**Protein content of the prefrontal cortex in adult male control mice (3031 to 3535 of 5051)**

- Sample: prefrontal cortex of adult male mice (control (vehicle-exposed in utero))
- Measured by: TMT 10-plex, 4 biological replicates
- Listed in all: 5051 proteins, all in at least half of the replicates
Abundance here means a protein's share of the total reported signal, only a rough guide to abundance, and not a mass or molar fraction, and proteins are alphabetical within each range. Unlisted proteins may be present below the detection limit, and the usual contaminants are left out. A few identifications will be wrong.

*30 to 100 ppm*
- Aamp Angio-associated migratory protein
- Abca2 ATP-binding cassette sub-family A member 2
- Abcb9 ABC-type oligopeptide transporter ABCB9
- Abcf3 ATP-binding cassette sub-family F member 3
- Abcg1 ATP-binding cassette sub-family G member 1
- Abhd11 sn-1-specific diacylglycerol lipase ABHD11
- Abhd17b Alpha/beta hydrolase domain-containing protein 17B
- Abi3 ABI gene family member 3
- Abl2 Tyrosine-protein kinase ABL2
- Acp6 Lysophosphatidic acid phosphatase type 6
- Adam10 Disintegrin and metalloproteinase domain-containing protein 10
- Adam11 Disintegrin and metalloproteinase domain-containing protein 11
- Adar Double-stranded RNA-specific adenosine deaminase
- Adcyap1r1 Pituitary adenylate cyclase-activating polypeptide type I receptor
- Adi1 Acireductone dioxygenase
- Adpgk ADP-dependent glucokinase
- Adprs ADP-ribosylhydrolase ARH3
- Adss1 Adenylosuccinate synthetase isozyme 1
- Agpat1 1-acyl-sn-glycerol-3-phosphate acyltransferase alpha
- Ahsg Alpha-2-HS-glycoprotein
- Aida Axin interactor, dorsalization-associated protein
- Akr1b8 Aldose reductase-related protein 2
- Akt2 RAC-beta serine/threonine-protein kinase
- Alg1 Chitobiosyldiphosphodolichol beta-mannosyltransferase
- Anapc1 Anaphase-promoting complex subunit 1
- Anapc5 Anaphase-promoting complex subunit 5
- Ankmy2 Ankyrin repeat and MYND domain-containing protein 2
- Ankrd28 Serine/threonine-protein phosphatase 6 regulatory ankyrin repeat subunit A
- Ano8 Anoctamin-8
- Ap1s1 AP-1 complex subunit sigma-1A
- Ap3s1 AP-3 complex subunit sigma-1
- Apba2 Amyloid-beta A4 precursor protein-binding family A member 2
- Apool MICOS complex subunit Mic27
- Arfgap3 ADP-ribosylation factor GTPase-activating protein 3
- Arfip1 Arfaptin-1
- Arhgap25 Rho GTPase-activating protein 25
- Arhgap33 Rho GTPase-activating protein 33
- Arhgef17 Rho guanine nucleotide exchange factor 17
- Arl2 ADP-ribosylation factor-like protein 2
- Armh3 Armadillo-like helical domain-containing protein 3
- Arnt2 Aryl hydrocarbon receptor nuclear translocator 2
- Atox1 Copper transport protein ATOX1
- Atrn Attractin
- Bag1 BAG family molecular chaperone regulator 1
- Banf1 Barrier-to-autointegration factor
- Bcat2 Branched-chain-amino-acid aminotransferase, mitochondrial
- Bckdha 2-oxoisovalerate dehydrogenase subunit alpha, mitochondrial
- Bnip3 BCL2/adenovirus E1B 19 kDa protein-interacting protein 3
- Bola1 BolA-like protein 1
- Borcs5 BLOC-1-related complex subunit 5
- C1qb Complement C1q subcomponent subunit B
- C1qtnf4 Complement C1q tumor necrosis factor-related protein 4
- C2cd5 C2 domain-containing protein 5
- Ca4 Carbonic anhydrase 4
- Cacng2 Voltage-dependent calcium channel gamma-2 subunit
- Camlg Guided entry of tail-anchored proteins factor CAMLG
- Capn7 Calpain-7
- Capza1 F-actin-capping protein subunit alpha-1
- Carhsp1 Calcium-regulated heat stable protein 1
- Cbarp Voltage-dependent calcium channel beta subunit-associated regulatory protein
- Cbln1 Cerebellin-1
- Cbx3 Chromobox protein homolog 3
- Ccdc43 Coiled-coil domain-containing protein 43
- Ccdc9 Coiled-coil domain-containing protein 9
- Ccdc92 Coiled-coil domain-containing protein 92
- Cdh8 Cadherin-8
- Cdk17 Cyclin-dependent kinase 17
- Cep290/Atp1a4 Centrosomal protein of 290 kDa
- Cfap298 Cilia- and flagella-associated protein 298
- Cherp Calcium homeostasis endoplasmic reticulum protein
- Chid1 Chitinase domain-containing protein 1
- Chmp6 Charged multivesicular body protein 6
- Chrm3 Muscarinic acetylcholine receptor M3
- Cisd3 CDGSH iron-sulfur domain-containing protein 3, mitochondrial
- Clcn6 H(+)/Cl(-) exchange transporter 6
- Clec2l C-type lectin domain family 2 member L
- Clic4 Chloride intracellular channel protein 4
- Clpx ATP-dependent clpX-like chaperone, mitochondrial
- Clvs1 Clavesin-1
- Cnbp CCHC-type zinc finger nucleic acid binding protein
- Cnot2 CCR4-NOT transcription complex subunit 2
- Cntn6 Contactin-6
- Coa3 Cytochrome c oxidase assembly factor 3 homolog, mitochondrial
- Col1a2 Collagen alpha-2(I) chain
- Col4a2 Collagen alpha-2(IV) chain
- Col6a3 Collagen, type VI, alpha 3
- Commd2 COMM domain-containing protein 2
- Commd3 COMM domain-containing protein 3
- Commd8 COMM domain-containing protein 8
- Copz1 Coatomer subunit zeta-1
- Cox18 Cytochrome c oxidase assembly protein COX18, mitochondrial
- Cpne3 Copine-3
- Cpox Oxygen-dependent coproporphyrinogen-III oxidase, mitochondrial
- Crbn Protein cereblon
- Crkl Crk-like protein
- Crocc Rootletin
- Crtc1 CREB-regulated transcription coactivator 1
- Cryab Alpha-crystallin B chain
- Csad Cysteine sulfinic acid decarboxylase
- Csmd1 CUB and sushi domain-containing protein 1
- Csmd2 CUB and Sushi multiple domains 2
- Csnk2a2 Casein kinase II subunit alpha'
- Cstf1 Cleavage stimulation factor subunit 1
- Ctsa Lysosomal protective protein
- Cul9 Cullin-9
- Cyb5b Cytochrome b5 type B
- Cyp51a1 Lanosterol 14-alpha demethylase
- Cyth3 Cytohesin-3
- D17h6s53e Uncharacterized protein C6orf47 homolog
- D2hgdh D-2-hydroxyglutarate dehydrogenase, mitochondrial
- Dag1 Dystroglycan 1
- Dap3 Small ribosomal subunit protein mS29
- Dars2 Aspartate--tRNA ligase, mitochondrial
- Dazap1 DAZ-associated protein 1
- Dbt Lipoamide acyltransferase component of branched-chain alpha-keto acid dehydrogenase complex, mitochondrial
- Dcaf7 DDB1- and CUL4-associated factor 7
- Dcaf8 DDB1- and CUL4-associated factor 8
- Dcc Netrin receptor DCC
- Ddhd1 Phospholipase DDHD1
- Ddi2 Protein DDI1 homolog 2
- Ddt D-dopachrome decarboxylase
- Ddx23 DEAD (Asp-Glu-Ala-Asp) box polypeptide 23
- Dennd1a DENN domain-containing protein 1A
- Dgkd Diacylglycerol kinase delta
- Dhodh Dihydroorotate dehydrogenase (quinone), mitochondrial
- Dhx36 ATP-dependent DNA/RNA helicase DHX36
- Diablo Diablo IAP-binding mitochondrial protein
- Dkc1 H/ACA ribonucleoprotein complex subunit DKC1
- Dmwd Dystrophia myotonica WD repeat-containing protein
- Dnah6 Dynein, axonemal, heavy chain 6
- Dnajc10 DnaJ homolog subfamily C member 10
- Dnajc13 DnaJ heat shock protein family (Hsp40) member C13
- Dnajc24 DnaJ homolog subfamily C member 24
- Dtx3 Probable E3 ubiquitin-protein ligase DTX3
- Edil3 EGF-like repeat and discoidin I-like domain-containing protein 3
- Eef1e1 Eukaryotic translation elongation factor 1 epsilon-1
- Eif2b1 Translation initiation factor eIF2B subunit alpha
- Eif3j1/Eif3j2 Eukaryotic translation initiation factor 3 subunit J-A
- Eif3k Eukaryotic translation initiation factor 3 subunit K
- Elavl4 ELAV-like protein 4
- Elfn1 Protein ELFN1
- Elmo1 Engulfment and cell motility protein 1
- Elmod1 ELMO domain-containing protein 1
- Emc10 ER membrane protein complex subunit 10
- Eml4 Echinoderm microtubule-associated protein-like 4
- Enpp6 Glycerophosphocholine cholinephosphodiesterase ENPP6
- Epb41 Protein 4.1
- Epg5 Ectopic P granules protein 5 homolog
- Ephb6 Ephrin type-B receptor 6
- Eps15 Epidermal growth factor receptor substrate 15
- Ergic3 Endoplasmic reticulum-Golgi intermediate compartment protein 3
- Esyt1 Extended synaptotagmin-1
- Exoc6 Exocyst complex component 6
- Fads1 Acyl-CoA (8-3)-desaturase
- Fam114a2 Protein FAM114A2
- Fam120c Constitutive coactivator of PPAR-gamma-like protein 2
- Fam177a1 Protein FAM177A1
- Fam210a Protein FAM210A
- Fat4 Protocadherin Fat 4
- Fbxl20 F-box/LRR-repeat protein 20
- Fbxo22 F-box only protein 22
- Fcho2 F-BAR domain only protein 2
- Fhip2a FHF complex subunit HOOK interacting protein 2A
- Fibp Acidic fibroblast growth factor intracellular-binding protein
- Fmn2 Formin-2
- Fmod Fibromodulin
- Fntb Protein farnesyltransferase subunit beta
- Foxk1 Forkhead box protein K1
- Fxr2 RNA-binding protein FXR2
- Gabra2 Gamma-aminobutyric acid receptor subunit alpha-2
- Gas2l1 GAS2-like protein 1
- Gcdh Glutaryl-CoA dehydrogenase, mitochondrial
- Gclc Glutamate--cysteine ligase catalytic subunit
- Gemin5 Gem-associated protein 5
- Get1 Guided entry of tail-anchored proteins factor 1
- Gfod1 Glucose-fructose oxidoreductase domain-containing protein 1
- Gfpt1 Glutamine--fructose-6-phosphate aminotransferase [isomerizing] 1
- Glra2 Glycine receptor subunit alpha-2
- Gmds GDP-mannose 4,6 dehydratase
- Gmppb Mannose-1-phosphate guanylyltransferase catalytic subunit beta
- Gns N-acetylglucosamine-6-sulfatase
- Golga2 Golgin subfamily A member 2
- Gosr2 Golgi SNAP receptor complex member 2
- Gprasp2 G-protein coupled receptor-associated sorting protein 2
- Gpt2 Alanine aminotransferase 2
- Grk6 G protein-coupled receptor kinase 6
- Grm8 Metabotropic glutamate receptor 8
- Grn Progranulin
- H1fx H1 histone family, member X
- H2bu2/H2bc26 H2B.U histone 2
- Hace1 E3 ubiquitin-protein ligase HACE1
- Hapln3 Hyaluronan and proteoglycan link protein 3
- Hapln4 Hyaluronan and proteoglycan link protein 4
- Hars2 Histidine--tRNA ligase, mitochondrial
- Hdhd3 Haloacid dehalogenase-like hydrolase domain-containing protein 3
- Hectd3 E3 ubiquitin-protein ligase HECTD3
- Hexa Beta-hexosaminidase subunit alpha
- Hnrnph2 Heterogeneous nuclear ribonucleoprotein H2
- Hook1 Protein Hook homolog 1
- Hspa12b Heat shock 70 kDa protein 12B
- Hspa13 Heat shock 70 kDa protein 13
- Hspb1 Heat shock protein beta-1
- Hspbp1 Hsp70-binding protein 1
- Htatip2 Protein HTATIP2
- Htra2 Serine protease HTRA2, mitochondrial
- Igbp1 Immunoglobulin-binding protein 1
- Iglon5 IgLON family member 5
- Impdh2 Inosine-5'-monophosphate dehydrogenase 2
- Inpp5f Phosphatidylinositide phosphatase SAC2
- Ints3 Integrator complex subunit 3
- Ipo11 Importin-11
- Islr2 Immunoglobulin superfamily containing leucine-rich repeat protein 2
- Itfg1 T-cell immunomodulatory protein
- Jph4 Junctophilin-4
- Katnb1 Katanin p80 WD40 repeat-containing subunit B1
- Kcnd3 A-type voltage-gated potassium channel KCND3
- Kcnq5 Potassium voltage-gated channel subfamily KQT member 5
- Kgd4 Alpha-ketoglutarate dehydrogenase component 4
- Kiaa0319l Dyslexia-associated protein KIAA0319-like protein
- Klc4 Kinesin light chain 4
- Klhl22 Kelch-like protein 22
- Kras GTPase KRas
- Lama5 Laminin subunit alpha-5
- Larp4b La-related protein 4B
- Larp6 La-related protein 6
- Lbr Delta(14)-sterol reductase LBR
- Lcp1 Plastin-2
- Lgi2 Leucine-rich repeat LGI family member 2
- Lin7b Protein lin-7 homolog B
- Lmcd1 LIM and cysteine-rich domains protein 1
- Lmtk2 Serine/threonine-protein kinase LMTK2
- Lpcat4 Lysophospholipid acyltransferase LPCAT4
- Lrba Lipopolysaccharide-responsive and beige-like anchor protein
- Lrrfip2 Leucine-rich repeat flightless-interacting protein 2
- Lsm4 U6 snRNA-associated Sm-like protein LSm4
- Luc7l Putative RNA-binding protein Luc7-like 1
- Luzp1 Leucine zipper protein 1
- Lysmd2 LysM and putative peptidoglycan-binding domain-containing protein 2
- Maip1 m-AAA protease-interacting protein 1, mitochondrial
- Map3k10 Mitogen-activated protein kinase kinase kinase 10
- Map3k9 Mitogen-activated protein kinase kinase kinase 9
- Mccc1 Methylcrotonoyl-CoA carboxylase subunit alpha, mitochondrial
- Mcrip1 Mapk-regulated corepressor-interacting protein 1
- Mecr Enoyl-[acyl-carrier-protein] reductase, mitochondrial
- Metap1 Methionine aminopeptidase 1
- Metap2 Methionine aminopeptidase 2
- Mfge8 Lactadherin
- Mgst3 Glutathione S-transferase 3, mitochondrial
- Mib1 E3 ubiquitin-protein ligase MIB1
- Mios GATOR2 complex protein MIOS
- Mlst8 Target of rapamycin complex subunit LST8
- Mocs3 Adenylyltransferase and sulfurtransferase MOCS3
- Mpp1 55 kDa erythrocyte membrane protein
- Mri1 Methylthioribose-1-phosphate isomerase
- Mrpl16 Large ribosomal subunit protein uL16m
- Mrpl17 Large ribosomal subunit protein bL17m
- Mrpl3 Large ribosomal subunit protein uL3m
- Mrpl39 Large ribosomal subunit protein mL39
- Mrpl45 Large ribosomal subunit protein mL45
- Mrps12 Small ribosomal subunit protein uS12m
- Mrps16 Small ribosomal subunit protein bS16m
- Mrps25 Small ribosomal subunit protein mS25
- Mrps35 Small ribosomal subunit protein mS35
- Mrps9 Small ribosomal subunit protein uS9m
- Mt2 Metallothionein-2
- Mtatp8 ATP synthase F(0) complex subunit 8
- Mtmr9 Myotubularin-related protein 9
- Mtnd4 NADH-ubiquinone oxidoreductase chain 4
- Mtpap Poly(A) RNA polymerase, mitochondrial
- Mug1 Murinoglobulin-1
- Mybbp1a Myb-binding protein 1A
- Mycbp c-Myc-binding protein
- Naa35 N-alpha-acetyltransferase 35, NatC auxiliary subunit
- Nae1 NEDD8-activating enzyme E1 regulatory subunit
- Nanp N-acylneuraminate-9-phosphatase
- Nap1l1 Nucleosome assembly protein 1-like 1
- Nars2 Asparaginyl-tRNA synthetase
- Ncald Neurocalcin-delta
- Ncbp2 Nuclear cap-binding protein subunit 2
- Ncoa7 Nuclear receptor coactivator 7
- Ndufaf1 Complex I intermediate-associated protein 30, mitochondrial
- Ndufaf3 NADH dehydrogenase [ubiquinone] 1 alpha subcomplex assembly factor 3
- Ndufaf5 Arginine-hydroxylase NDUFAF5, mitochondrial
- Ndufb1 NADH dehydrogenase [ubiquinone] 1 beta subcomplex subunit 1
- Nemf Ribosome quality control complex subunit NEMF
- Nenf Neudesin
- Nherf2 Na(+)/H(+) exchange regulatory cofactor NHE-RF2
- Nhlrc2 NHL repeat-containing protein 2
- Nhsl2 NHS-like protein 2
- Nipsnap3b Protein NipSnap homolog 3B
- Nit1 Deaminated glutathione amidase
- Nlgn4l Neuroligin 4-like
- Nop58 Nucleolar protein 58
- Nos1ap Carboxyl-terminal PDZ ligand of neuronal nitric oxide synthase protein
- Nsdhl Sterol-4-alpha-carboxylate 3-dehydrogenase, decarboxylating
- Ntng1 Netrin-G1
- Nub1 NEDD8 ultimate buster 1
- Nucb2 Nucleobindin-2
- Nudcd1 NudC domain-containing protein 1
- Nudcd2 NudC domain-containing protein 2
- Nudt3 Diphosphoinositol polyphosphate phosphohydrolase 1
- Nup205 Nucleoporin 205
- Osbp2 Oxysterol-binding protein 2
- Otud6b Deubiquitinase OTUD6B
- Pacsin3 Protein kinase C and casein kinase II substrate protein 3
- Pak5 Serine/threonine-protein kinase PAK 5
- Palmd Palmdelphin
- Pals1 Protein PALS1
- Parva Alpha-parvin
- Pbdc1 Protein PBDC1
- Pcdh7 Protocadherin 7
- Pcdhgc5 MCG133388, isoform CRA_f
- Pdk1 [Pyruvate dehydrogenase (acetyl-transferring)] kinase isozyme 1, mitochondrial
- Pdlim1 PDZ and LIM domain protein 1
- Pds5b Sister chromatid cohesion protein PDS5 homolog B
- Pef1 Peflin
- Pgam2 Phosphoglycerate mutase 2
- Pgbd5 PiggyBac transposable element-derived protein 5
- Phf5a PHD finger-like domain-containing protein 5A
- Pigs GPI-anchor transamidase component PIGS
- Pitpnb Phosphatidylinositol transfer protein beta isoform
- Pitpnc1 Cytoplasmic phosphatidylinositol transfer protein 1
- Pitpnm3 Membrane-associated phosphatidylinositol transfer protein 3
- Pkn1 Serine/threonine-protein kinase N1
- Plcb4 1-phosphatidylinositol 4,5-bisphosphate phosphodiesterase
- Plcd1 1-phosphatidylinositol 4,5-bisphosphate phosphodiesterase delta-1
- Plekha1 Pleckstrin homology domain-containing family A member 1
- Pnpo Pyridoxine-5'-phosphate oxidase
- Ppfia4 Liprin-alpha 4
- Ppig Peptidyl-prolyl cis-trans isomerase G
- Ppih Peptidyl-prolyl cis-trans isomerase H
- Ppip5k1 Inositol hexakisphosphate and diphosphoinositol-pentakisphosphate kinase 1
- Ppp1r12c Protein phosphatase 1 regulatory subunit 12C
- Ppp1r13b Apoptosis-stimulating of p53 protein 1
- Ppp2r2c Serine/threonine-protein phosphatase 2A 55 kDa regulatory subunit B gamma isoform
- Ppp6r1 Serine/threonine-protein phosphatase 6 regulatory subunit 1
- Pqbp1 Polyglutamine-binding protein 1
- Prdx4 Peroxiredoxin-4
- Preb Guanine nucleotide-exchange factor SEC12
- Prkaa1 5'-AMP-activated protein kinase catalytic subunit alpha-1
- Prkaa2 5'-AMP-activated protein kinase catalytic subunit alpha-2
- Prom1 Prominin-1
- Prpf3 U4/U6 small nuclear ribonucleoprotein Prp3
- Prpf31 U4/U6 small nuclear ribonucleoprotein Prp31
- Prps2 Ribose-phosphate pyrophosphokinase 2
- Ptdss1 Phosphatidylserine synthase 1
- Ptpn9 Tyrosine-protein phosphatase non-receptor type 9
- Ptprg Receptor-type tyrosine-protein phosphatase gamma
- Ptprj Receptor-type tyrosine-protein phosphatase eta
- Q8C3W1 Uncharacterized protein C1orf198 homolog
- Q9CYI0 Protein Njmu-R1
- Q9D9H8 Mitochondrial protein C2orf69 homolog
- Rab2b Ras-related protein Rab-2B
- Rab33b Ras-related protein Rab-33B
- Rab4b Ras-related protein Rab-4B
- Rab8b Ras-related protein Rab-8B
- Rab9a Ras-related protein Rab-9A
- Rabgef1 Rab5 GDP/GTP exchange factor
- Ranbp9 Ran-binding protein 9
- Rap1a Ras-related protein Rap-1A
- Rars2 Probable arginine--tRNA ligase, mitochondrial
- Rbm12 RNA-binding protein 12
- Rbm3 RNA-binding protein 3
- Rbm8a RNA-binding protein 8A
- Rcc2 Protein RCC2
- Rcn1 Reticulocalbin-1
- Rell2 RELT-like protein 2
- Rer1 Protein RER1
- Rgs7bp Regulator of G-protein signaling 7-binding protein
- Rhof Rho-related GTP-binding protein RhoF
- Rilpl1 RILP-like protein 1
- Rims2 Regulating synaptic membrane exocytosis protein 2
- Rnf114 E3 ubiquitin-protein ligase RNF114
- Rnf25 E3 ubiquitin-protein ligase RNF25
- Rock1 Rho-associated protein kinase 1
- Rpap3 RNA polymerase II-associated protein 3
- Rpe Ribulose-phosphate 3-epimerase
- Rpl14 Large ribosomal subunit protein eL14
- Rpl38 Large ribosomal subunit protein eL38
- Rprd1a Regulation of nuclear pre-mRNA domain-containing protein 1A
- Rps6ka3/Rps6ka6 Ribosomal protein S6 kinase alpha-3
- Rras Ras-related protein R-Ras
- Rwdd2a RWD domain-containing protein 2A
- Rwdd4 RWD domain-containing protein 4
- Sarm1 NAD(+) hydrolase SARM1
- Sart1 U4/U6.U5 tri-snRNP-associated protein 1
- Scn3b Sodium channel regulatory subunit beta-3
- Scn8a Sodium channel protein type 8 subunit alpha
- Scrg1 Scrapie-responsive protein 1
- Sec61b Protein transport protein Sec61 subunit beta
- Sema4b Semaphorin-4B
- Sepsecs O-phosphoseryl-tRNA(Sec) selenium transferase
- Set Protein SET
- Sf3b4 Splicing factor 3B subunit 4
- Sfr1 Swi5-dependent recombination DNA repair protein 1 homolog
- Sgpp1 Sphingosine-1-phosphate phosphatase 1
- Sh3bgrl2 SH3 domain-binding glutamic acid-rich-like protein 2
- Shoc2 Leucine-rich repeat protein SHOC-2
- Slc20a2 Sodium-dependent phosphate transporter 2
- Slc22a17 Solute carrier family 22 member 17
- Slc22a23 Solute carrier family 22 member 23
- Slc25a10 Mitochondrial dicarboxylate carrier
- Slc39a6 Zinc transporter ZIP6
- Slc4a3 Anion exchange protein 3
- Slc6a7 Sodium-dependent proline transporter
- Slit2 Slit homolog 2 protein
- Slitrk1 SLIT and NTRK-like protein 1
- Smap Small acidic protein
- Smarca4 SWI/SNF-related matrix-associated actin-dependent regulator of chromatin subfamily A member 4
- Smarcd1 SWI/SNF-related matrix-associated actin-dependent regulator of chromatin subfamily D member 1
- Smarce1 SWI/SNF-related matrix-associated actin-dependent regulator of chromatin subfamily E member 1
- Smcr8 Guanine nucleotide exchange protein SMCR8
- Smim18 Small integral membrane protein 18
- Smpd1 Sphingomyelin phosphodiesterase
- Smyd3 Histone-lysine N-methyltransferase SMYD3
- Snap29 Synaptosomal-associated protein 29
- Snu13 NHP2-like protein 1
- Snx12 Sorting nexin-12
- Son Protein SON
- Spast Spastin
- Spata2l Spermatogenesis-associated protein 2-like protein
- Spire1 Protein spire homolog 1
- Srm Spermidine synthase
- Srpra Signal recognition particle receptor subunit alpha
- Srsf6 Serine/arginine-rich splicing factor 6
- Ssr3 Translocon-associated protein subunit gamma
- Stmn3 Stathmin-3
- Stx17 Syntaxin-17
- Stx4 Syntaxin-4
- Stx8 Syntaxin-8
- Sult4a1 Sulfotransferase 4A1
- Syt11 Synaptotagmin-11
- Syt2 Synaptotagmin-2
- Tacc2 Transforming acidic coiled-coil-containing protein 2
- Tbc1d15 TBC1 domain family member 15
- Tbc1d23 TBC1 domain family member 23
- Tbk1 Serine/threonine-protein kinase TBK1
- Tbl2 Transducin beta-like protein 2
- Tbrg4 FAST kinase domain-containing protein 4
- Tenm1 Teneurin-1
- Tgm2 Protein-glutamine gamma-glutamyltransferase 2
- Thtpa Thiamine-triphosphatase
- Tiam1 Rho guanine nucleotide exchange factor TIAM1
- Timm10b Mitochondrial import inner membrane translocase subunit Tim10 B
- Timm17b Mitochondrial import inner membrane translocase subunit Tim17-B
- Tinagl1 Tubulointerstitial nephritis antigen-like
- Tm9sf4 Transmembrane 9 superfamily member 4
- Tma7 Translation machinery-associated protein 7
- Tmed2 Transmembrane emp24 domain-containing protein 2
- Tmem132a Transmembrane protein 132A
- Tmem163 Transmembrane protein 163
- Tmem35a Novel acetylcholine receptor chaperone
- Tmem43 Transmembrane protein 43
- Tmem87a Transmembrane protein 87A
- Tmem9b Transmembrane protein 9B
- Tmx4 Thioredoxin-related transmembrane protein 4
- Tnrc6b Trinucleotide repeat-containing gene 6B protein
- Tomm40l Mitochondrial import receptor subunit TOM40B
- Tpbg Trophoblast glycoprotein
- Trappc1 Trafficking protein particle complex subunit 1
- Trappc5 Trafficking protein particle complex subunit 5
- Trappc6b Trafficking protein particle complex subunit 6B
- Tspyl4 Testis-specific Y-encoded-like protein 4
- Ttc38 Tetratricopeptide repeat protein 38
- Ttc9b Tetratricopeptide repeat protein 9B
- Ttll12 Tubulin--tyrosine ligase-like protein 12
- Txndc12 Thioredoxin domain-containing protein 12
- Txndc5 Thioredoxin domain-containing protein 5
- U2af1 Splicing factor U2AF 35 kDa subunit
- U2surp U2 snRNP-associated SURP motif-containing protein
- Ube2d1 Ubiquitin-conjugating enzyme E2 D1
- Ube2h Ubiquitin-conjugating enzyme E2 H
- Ube3c Ubiquitin-protein ligase E3C
- Ubl4a Ubiquitin-like protein 4A
- Ublcp1 Ubiquitin-like domain-containing CTD phosphatase 1
- Ubqln2 Ubiquilin-2
- Ubr1 E3 ubiquitin-protein ligase UBR1
- Uck1 Uridine-cytidine kinase 1
- Ufl1 E3 UFM1-protein ligase 1
- Ugt8 2-hydroxyacylsphingosine 1-beta-galactosyltransferase
- Upf2 Regulator of nonsense transcripts 2
- Uprt Uracil phosphoribosyltransferase homolog
- Uqcc2 Ubiquinol-cytochrome c reductase complex assembly factor 2
- Uqcr10 Cytochrome b-c1 complex subunit 9
- Usp32 Ubiquitin carboxyl-terminal hydrolase 32
- Usp4 Ubiquitin carboxyl-terminal hydrolase 4
- Vldlr Very low-density lipoprotein receptor
- Vps33b Vacuolar protein sorting-associated protein 33B
- Vps35l VPS35 endosomal protein-sorting factor-like
- Vwa5a von Willebrand factor A domain-containing protein 5A
- Wasf2 Actin-binding protein WASF2
- Washc2 WASH complex subunit 2
- Washc4 WASH complex subunit 4
- Wdr20 MCG14935, isoform CRA_a
- Wdr41 WD repeat-containing protein 41
- Wdr77 Methylosome protein WDR77
- Wdr81 WD repeat-containing protein 81
- Wrnip1 ATPase WRNIP1
- Ythdc2 3'-5' RNA helicase YTHDC2
- Ythdf1 YTH domain-containing family protein 1
- Ythdf2 YTH domain-containing family protein 2
- Zc3h7b Zinc finger CCCH type-containing 7B
- Znf207 BUB3-interacting and GLEBS motif-containing protein ZNF207
- Znf512 Zinc finger protein 512
- Zyg11b Protein zyg-11 homolog B